== Scavenger receptor cysteine rich family member with 5 domains (Ssc5d), Rattus norvegicus ==

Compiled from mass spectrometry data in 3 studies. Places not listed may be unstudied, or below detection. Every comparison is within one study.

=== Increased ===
- neonatal rat ventricular myocytes in culture; Tbx18 transduction vs GFP transduction: 1.4× (n=5)
- primary cells from DMBA-induced mammary tumours of female Wistar rats, expanded in culture; 3D spheroid culture vs 2D monolayer culture: 2.4× (n=5)

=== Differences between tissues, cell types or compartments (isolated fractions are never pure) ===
- femoral bone tissue of rats; defect callus with scaffold vs contralateral bone, non-diabetic rats, 21 days: 2× higher (n=4)
- femoral bone tissue of rats; defect callus with scaffold vs contralateral bone, diabetic rats, 21 days: 2.6× higher (n=4)